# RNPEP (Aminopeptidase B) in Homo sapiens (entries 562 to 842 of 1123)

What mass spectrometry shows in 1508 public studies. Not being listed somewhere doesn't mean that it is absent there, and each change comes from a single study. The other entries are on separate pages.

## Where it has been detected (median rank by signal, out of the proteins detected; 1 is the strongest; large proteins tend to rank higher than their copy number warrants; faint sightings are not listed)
• differentiated SH-SY5Y cells  #570 of 1300 (1 study)
• 786-O cells  #680 of 1900 (2 studies, 640 to 710)
• CCRF-CEM cells  #940 of 3600 (1 study)
• HFF-1 cells (Homo sapiens with Human betaherpesvirus 5)  #1100 of 5100 (1 study)
• WM-266-4 cells  #780 of 2500 (1 study)
• drain fluid  #610 of 1500 (1 study)
• right ventricle myocardium  #810 of 2600 (1 study)
• skull  #1000 of 4200 (2 studies, 790 to 1300)
• induced regulatory T cells  #940 of 3500 (1 study)
• SW480 cells  #1300 of 6700 (8 studies, middle half 1200 to 1600)
• LP-1 cells  #1400 of 8100 (1 study)
• OVCAR-3 cells  #1400 of 7300 (3 studies, 820 to 2900)
• DKFZ-BT66 cells  #1200 of 5700 (1 study)
• low-grade serous ovarian carcinoma cell lines  #1200 of 5500 (1 study)
• differentiated neural progenitor cells  #1200 of 5900 (1 study)
• ES-2 cells  #1100 of 4800 (1 study)
• triple-negative breast cancer cells  #760 of 2300 (1 study)
• MEG-01 cells  #1400 of 7300 (2 studies)
• breast lobules  #480 of 900 (1 study)
• Hs 578T cells  #1200 of 5600 (2 studies, 630 to 1800)
• KYSE-270 cells  #1500 of 8300 (1 study)
• MKL-1 cells (Homo sapiens with Merkel cell polyomavirus)  #1000 of 3900 (1 study)
• bone marrow mesenchymal stromal cells  #1100 of 4800 (2 studies, 500 to 1700)
• cerebral organoids  #1200 of 5700 (8 studies, middle half 730 to 1500)
• lens  #480 of 880 (2 studies, 450 to 500)
• hepatocyte spheroids  #910 of 3200 (3 studies, 840 to 1200)
• double-positive cells  #1200 of 5800 (1 study)
• intestine  #790 of 2400 (2 studies, 580 to 990)
• Jurkat cells  #1300 of 6300 (16 studies, middle half 980 to 1400)
• SQ20B cells  #930 of 3200 (1 study)
• oral squamous cell carcinoma tissue  #670 of 1700 (1 study)
• giant cell tumor of bone cells  #1400 of 7000 (1 study)
• liver spheroids  #1300 of 5900 (1 study)
• iPSC-derived neural cells  #1500 of 8300 (1 study)
• lung microvascular endothelial cells  #1100 of 4600 (1 study)
• myoblasts  #860 of 2700 (2 studies, 550 to 1200)
• QH cells  #990 of 3500 (1 study)
• OCI-Ly1 cells  #1500 of 7900 (1 study)
• regulatory T cells  #930 of 3100 (1 study)
• H9 embryonic stem cells  #1100 of 4600 (1 study)
• thyroid  #740 of 1900 (3 studies, 670 to 880)
• HepAD38 cells  #1100 of 4400 (1 study)
• skin dermal-epidermal junction  #510 of 920 (1 study)
• bone marrow plasma cells  #1200 of 4900 (2 studies, 1100 to 1300)
• nasal mucosa  #1100 of 4000 (1 study)
• CD34+ bone marrow cells  #1100 of 4100 (1 study)
• CD8+ T cells  #870 of 2600 (3 studies, 700 to 870)
• iPSC-derived endothelial cells  #1400 of 6700 (1 study)
• HT-1080 cells  #1200 of 5000 (5 studies, 1100 to 1500)
• hepatocyte-like cells  #970 of 3300 (1 study)
• urinary bladder  #940 of 3100 (2 studies, 820 to 1100)
• alveoli  #640 of 1400 (1 study)
• pericytes (Homo sapiens with Human immunodeficiency virus 1 with Severe acute respiratory syndrome coronavirus 2)  #1400 of 6500 (1 study)
• 1321N1 cells  #1800 of 11000 (1 study)
• SK-MEL-28 cells  #1400 of 7000 (2 studies, 930 to 1900)
• Huh-7 Lunet cells  #890 of 2700 (1 study)
• EBC-1 cells  #1400 of 7100 (1 study)
• cytotrophoblast progenitor cells  #930 of 2900 (1 study)
• activated CD4+ T cells  #1000 of 3400 (1 study)
• BJ fibroblasts  #860 of 2500 (1 study)
• embryonic stem cells  #1500 of 8000 (4 studies, 730 to 1900)
• cortical organoids  #1200 of 4900 (4 studies, 800 to 1800)
• pancreatic β-like cell spheroids  #840 of 2400 (1 study)
• ovary  #1000 of 3600 (2 studies, 670 to 1400)
• B cells  #940 of 2900 (3 studies, 610 to 1100)
• induced pluripotent stem cells  #1500 of 7200 (19 studies, middle half 1300 to 1900)
• Burkitt lymphoma tumor  #1200 of 4900 (1 study)
• hepatocytes  #1100 of 3500 (7 studies, 590 to 1400)
• tumor  #1400 of 6200 (1 study)
• pancreatic stroma  #800 of 2000 (1 study)
• SW620 cells  #1500 of 6700 (4 studies, 1000 to 2100)
• LN-229 cells  #960 of 2900 (1 study)
• HCC827 cells  #1200 of 4500 (2 studies, 640 to 1800)
• neurons  #1400 of 5800 (1 study)
• hepatic progenitor cells  #1000 of 3400 (1 study)
• C-33 A cells  #670 of 1400 (1 study)
• HEL cells  #1300 of 5500 (1 study)
• olfactory bulb  #1000 of 3000 (2 studies, 960 to 1100)
• osteosarcoma cells  #1500 of 7100 (1 study)
• U-87 MG cells  #1300 of 5200 (4 studies, 900 to 2400)
• gingival crevicular fluid  #550 of 880 (1 study)
• RPE1 cells  #1100 of 3800 (4 studies, 590 to 1700)
• OVCAR-8 cells  #1500 of 6000 (3 studies, 1200 to 2100)
• JJN-3 cells  #1700 of 8400 (1 study)
• soleus muscle  #1300 of 4700 (2 studies, 840 to 1700)
• PeTa cells  #1100 of 3700 (1 study)
• HD-MB03 cells  #1200 of 4300 (2 studies, 750 to 1700)
• pancreatic neuroendocrine neoplasm  #1600 of 7000 (1 study)
• oral squamous cell carcinoma  #1300 of 4600 (1 study)
• SK-N-BE(2)-C cells  #1300 of 4700 (1 study)
• Ewing sarcoma xenograft tumors (Homo sapiens with Mus musculus)  #1400 of 5600 (1 study)
• cardiac microtissue  #1100 of 3300 (1 study)
• substantia nigra  #1300 of 5000 (2 studies, 1200 to 1500)
• BE(2)-C cells  #1400 of 5400 (2 studies)
• CD3+ T cells  #1100 of 3100 (1 study)
• thrombus  #800 of 1800 (2 studies, 780 to 820)
• HK-2 cells (Homo sapiens with Severe acute respiratory syndrome coronavirus 2)  #1300 of 4300 (1 study)
• iPS cells  #1200 of 3800 (4 studies, 1100 to 1600)
• left ventricle myocardium  #1000 of 2700 (2 studies, 850 to 1200)
• iPSC-derived cardiac cells  #1600 of 6800 (1 study)
• CHLA-266 cells  #1000 of 2700 (1 study)
• conventional CD4+ T cells  #1100 of 3000 (1 study)
• RD cells (Homo sapiens with Enterovirus A71)  #980 of 2600 (1 study)
• LUHMES cells  #1300 of 4700 (2 studies)
• pericytes (Homo sapiens with Severe acute respiratory syndrome coronavirus 2)  #1600 of 6500 (1 study)
• neural progenitor cells  #1500 of 5700 (5 studies, 780 to 2100)
• adrenal medulla  #960 of 2400 (1 study)
• JeKo-1 cells  #1400 of 5500 (1 study)
• iPSC-derived midbrain dopaminergic neurons  #1600 of 6800 (2 studies, 1500 to 1700)
• infrarenal aorta  #940 of 2300 (1 study)
• leukocytes  #580 of 880 (1 study)
• ReN-derived astrocytes  #940 of 2300 (1 study)
• T cells  #1200 of 3700 (7 studies, 570 to 2000)
• MOLT-4 cells  #1500 of 5600 (2 studies, 980 to 2000)
• pluripotent stem cells  #1500 of 5600 (1 study)
• UM-UC-3 cells  #1300 of 4100 (2 studies, 1100 to 1400)
• glomeruli  #790 of 1600 (3 studies, 360 to 1100)
• skeletal muscle  #1000 of 2600 (12 studies, middle half 810 to 1200)
• iPSC-derived cardiomyocyte differentiation culture  #1300 of 4400 (1 study)
• granulosa cells  #1300 of 4000 (4 studies, 1000 to 2100)
• HFF cells infected with parasites (Toxoplasma gondii with Homo sapiens)  #1300 of 4000 (1 study)
• metastatic pancreatic ductal adenocarcinoma tumor  #1700 of 7000 (1 study)
• left atrial appendage  #930 of 2200 (1 study)
• teratoma  #1200 of 3400 (1 study)
• stem cell-derived islets  #1400 of 4700 (1 study)
• glioblastoma tumor  #1100 of 3100 (1 study)
• HCT-15 cells  #1500 of 5900 (2 studies, 430 to 2700)
• colon cancer cells  #1600 of 6100 (1 study)
• SET-2 cells  #1600 of 5900 (1 study)
• HGEK-16 gingival keratinocytes (Homo sapiens with Aggregatibacter aphrophilus with Aggregatibacter actinomycetemcomitans)  #1200 of 3300 (1 study)
• lymph node  #910 of 2000 (1 study)
• white matter  #1200 of 3600 (3 studies, 880 to 1600)
• induced hepatocytes  #1500 of 5900 (1 study)
• lung airway cells  #780 of 1500 (1 study)
• T-ALL cells  #1800 of 7500 (1 study)
• RKO cells  #1500 of 5200 (9 studies, middle half 1100 to 1500)
• WPMY-1 cells  #1100 of 3100 (1 study)
• DKFZ-BT40 cells  #1500 of 5600 (1 study)
• appendix  #920 of 2000 (1 study)
• HGEK-16 gingival keratinocytes  #1100 of 3100 (1 study)
• visceral adipose tissue  #970 of 2300 (3 studies, 380 to 990)
• lung alveoli  #840 of 1700 (1 study)
• NCI-H23 cells  #1500 of 5400 (2 studies, 860 to 2200)
• glomerulus  #880 of 1800 (4 studies, 510 to 950)
• heart left ventricle  #1400 of 4300 (4 studies, 780 to 1700)
• dental plaque (microbial community with Homo sapiens)  #1000 of 2500 (1 study)
• placenta  #820 of 1600 (3 studies, 390 to 1100)
• CD8+ CAR-T cells  #1700 of 6400 (1 study)
• valve interstitial cells  #1800 of 7600 (1 study)
• midbrain organoids  #1400 of 4400 (2 studies, 1200 to 1600)
• left atrium  #1500 of 5300 (1 study)
• saliva (microbial community with Homo sapiens)  #780 of 1400 (1 study)
• mature scar  #790 of 1400 (1 study)
• iPSC-derived cardiomyocytes  #1700 of 6100 (6 studies, 900 to 3000)
• right atrium  #1500 of 5200 (2 studies, 1400 to 1600)
• HGEK-16 gingival keratinocytes (Homo sapiens with Aggregatibacter aphrophilus)  #1200 of 3300 (1 study)
• podocytes  #1100 of 2700 (2 studies)
• brain  #1500 of 4900 (4 studies, 990 to 2200)
• menstrual blood-derived mesenchymal stem cells  #760 of 1300 (1 study)
• thymus  #1200 of 3100 (1 study)
• LNCaP-abl cells  #930 of 1900 (1 study)
• 143B cells  #1400 of 4500 (1 study)
• type 2 skeletal muscle fibers  #940 of 1900 (1 study)
• WaGa cells (Homo sapiens with Merkel cell polyomavirus)  #1400 of 4200 (1 study)
• CaOV3 cells  #1500 of 5000 (1 study)
• hTERT-BJ-5ta fibroblasts  #1000 of 2300 (1 study)
• middle temporal gyrus  #1200 of 3200 (1 study)
• fibroblastic foci  #970 of 2000 (2 studies, 850 to 1100)
• brainstem organoids  #1200 of 3000 (1 study)
• Ramos cells  #1500 of 4500 (5 studies, 1000 to 2900)
• subcutaneous adipose tissue  #1200 of 3100 (4 studies, 490 to 1800)
• aortic smooth muscle cells  #1600 of 5300 (1 study)
• diffuse intrinsic pontine glioma cells  #1100 of 2600 (1 study)
• SU.86.86 cells  #2000 of 7900 (1 study)
• melanoma tumor  #1200 of 2700 (1 study)
• HCA2 fibroblasts  #990 of 2000 (1 study)
• 2-cell embryo  #1700 of 6100 (1 study)
• kidney organoids  #1400 of 3800 (2 studies, 1300 to 1400)
• left ventricle  #1600 of 5000 (5 studies, 1200 to 1800)
• P12-ICHIKAWA cells  #1300 of 3300 (1 study)
• iPSC-derived neurons  #1800 of 6800 (6 studies, 1100 to 3600)
• WI-38 cells  #1100 of 2500 (1 study)
• HGEK-16 gingival keratinocytes (Homo sapiens with Aggregatibacter actinomycetemcomitans)  #1300 of 3300 (1 study)
• adipose-derived stem cells  #1300 of 3100 (1 study)
• Huh7 xenograft tumor (Homo sapiens with Mus musculus)  #1500 of 4400 (1 study)
• sensorimotor cortex  #1300 of 3200 (1 study)
• iPSC-derived cortical neurons  #1700 of 5500 (2 studies, 1400 to 2000)
• myotubes  #1200 of 2500 (3 studies, 860 to 1500)
• iPSC-derived dopaminergic neurons  #2100 of 8800 (1 study)
• type 1 skeletal muscle fibers  #1000 of 1900 (1 study)
• dentate gyrus  #1600 of 4900 (1 study)
• umbilical cord blood  #1100 of 2200 (1 study)
• 451Lu cells  #1500 of 4000 (1 study)
• NBL-S cells  #1500 of 3900 (1 study)
• germinal vesicle oocytes  #1800 of 6000 (1 study)
• placental villi (Homo sapiens with Zika virus)  #1300 of 3200 (1 study)
• femoral artery  #1400 of 3600 (1 study)
• premotor cortex  #1500 of 3700 (1 study)
• induced neurons  #1800 of 5900 (5 studies, 1400 to 2400)
• ChiPS4 cells  #1500 of 3900 (1 study)
• tumor-associated macrophages  #1600 of 4700 (2 studies, 330 to 3000)
• CD4+ CAR-T cells  #1700 of 5100 (1 study)
• VM-Cub-1 cells  #1200 of 2400 (1 study)
• high-grade glioma  #1400 of 3500 (2 studies, 1300 to 1500)
• anterior lens capsule  #1800 of 5500 (1 study)
• temporal artery  #1600 of 4200 (1 study)
• C3A cells  #1400 of 3400 (1 study)
• medulla oblongata  #1300 of 2900 (1 study)
• pluripotent stem cell-derived neurons  #1600 of 4100 (1 study)
• ME-1 cells  #1900 of 5800 (1 study)
• amniotic fluid cells  #1200 of 2200 (2 studies, 800 to 1600)
• OMM2.5 cells  #1500 of 3400 (1 study)
• LN-18 cells  #1200 of 2300 (1 study)
• NCI-H1650 cells  #1500 of 3300 (1 study)
• CA1 region of hippocampus  #1800 of 5300 (1 study)
• esophageal epithelium  #1300 of 2500 (1 study)
• cerebral cortex  #1900 of 5500 (4 studies, 1400 to 2200)
• skeletal muscle fibers  #1300 of 2400 (4 studies, 690 to 1500)
• PC-3 and PC-3M cells  #1300 of 2600 (1 study)
• AMO-1 cells  #1900 of 5300 (1 study)
• astrocytes (Homo sapiens with Severe acute respiratory syndrome coronavirus 2)  #1900 of 5600 (1 study)
• OMM2.3 cells  #1500 of 3300 (1 study)
• urine  #1200 of 2100 (4 studies, 320 to 1500)
• ERα-CALUX cells  #1800 of 4700 (1 study)
• prostate tumor xenograft  #1000 of 1500 (1 study)
• patient-derived glioblastoma cells  #1700 of 4100 (1 study)
• meninges  #1400 of 2800 (2 studies, 1300 to 1400)
• BLM cells  #2300 of 7700 (1 study)
• SUP-T1 cells  #1500 of 3100 (1 study)
• prefrontal cortex  #1900 of 5100 (2 studies, 1000 to 2700)
• mural thrombus  #1100 of 1700 (1 study)
• entorhinal cortex  #1800 of 4800 (1 study)
• proximal tubular epithelial cells  #2100 of 6400 (1 study)
• NLF cells  #1600 of 3600 (1 study)
• HMC3 cells  #2400 of 8100 (2 studies, 1400 to 3400)
• brain organoids (Homo sapiens with Oropouche virus)  #1900 of 5200 (1 study)
• intrahepatic cholangiocarcinoma cell lines  #1400 of 2700 (1 study)
• amnion  #1300 of 2100 (1 study)
• iPSC-derived astrocytes  #2300 of 6800 (4 studies, 960 to 3300)
• ALL-SIL cells  #1600 of 3300 (1 study)
• C1R cells  #1300 of 2200 (1 study)
• Huh7 cells (Homo sapiens with Zika virus)  #1200 of 1800 (1 study)
• alveolar type 2 epithelial cells  #1400 of 2600 (1 study)
• MDA-MB-435 cells  #1300 of 2000 (1 study)
• neural stem cell spheroids  #1400 of 2600 (1 study)
• stratum corneum  #1700 of 3500 (1 study)
• placental villi  #1600 of 3200 (1 study)
• Huh7 cells (Homo sapiens with Poliovirus)  #1200 of 1800 (1 study)
• craniopharyngioma  #1700 of 3600 (1 study)
• perirhinal cortex  #2000 of 4900 (1 study)
• heart  #1900 of 4200 (3 studies, 1300 to 2300)
• astrocytes (Homo sapiens with Human immunodeficiency virus 1 with Severe acute respiratory syndrome coronavirus 2)  #2100 of 5600 (1 study)
• hippocampus  #1900 of 4200 (3 studies, 1700 to 2400)
• Purkinje cells  #1700 of 3400 (1 study)
• cerebellum  #1800 of 3700 (5 studies, 1300 to 2100)
• PANC-1 and stellate cell co-culture  #1400 of 2200 (1 study)
• blood platelets  #1900 of 4100 (1 study)
• cardiac organoids  #2100 of 5200 (2 studies, 2000 to 2200)
• differentiated neurons  #1700 of 3200 (1 study)
• frontal cortex  #1900 of 3900 (4 studies, 960 to 2100)
• SU-DIPGXIII cells  #1500 of 2600 (1 study)
• MAST109 cells  #2800 of 8700 (1 study)
• myocardium  #1600 of 2800 (1 study)
• A1847 cells  #2000 of 4400 (1 study)
• H1688 cells  #1400 of 2200 (1 study)
• Mast97 cells  #2800 of 8700 (1 study)
• PEO1 cells  #2400 of 6300 (1 study)
• brainstem  #2000 of 4000 (1 study)
• T2 cells  #2100 of 4700 (1 study)
• CHME3 cells  #1900 of 3800 (1 study)
• interventricular septum  #2300 of 5400 (1 study)
• neuroepithelial stem cells  #1800 of 3200 (1 study)
• SF188 cells  #1600 of 2800 (1 study)
• HK-2 cells  #2200 of 4600 (2 studies, 1800 to 2500)
• OCI cells  #1700 of 2900 (1 study)
• OV231 cells  #2800 of 7200 (1 study)
• temporal cortex  #2300 of 4800 (2 studies, 1600 to 3000)
• temporal lobe  #2000 of 3800 (1 study)
• LGG275 astrocytoma cells  #2400 of 5300 (1 study)
• occipital artery  #2200 of 4200 (1 study)
• VL-17A cells  #2700 of 6100 (1 study)